tRNAse Z TRZ4, mitochondrial (TRZ4), Arabidopsis thaliana [F4J1H7]

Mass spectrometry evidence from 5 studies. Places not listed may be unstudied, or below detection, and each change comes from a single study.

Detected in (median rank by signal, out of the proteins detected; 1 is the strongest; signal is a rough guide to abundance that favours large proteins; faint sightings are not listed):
- seedling | #2900 of 6000 (2 studies, 2300 to 3500)
- shoot | #2600 of 3700 (1 study)
- whole plant | #4800 of 7600 (2 studies, 2900 to 6700)

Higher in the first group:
- Arabidopsis thaliana plants | carbon starvation vs control with carbon, in atg8 nine-gene mutant | 1.9-fold (n=4)

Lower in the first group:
- Arabidopsis thaliana plants | nitrogen starvation vs control with nitrogen, in atg7 knockout | 2.8-fold (n=4)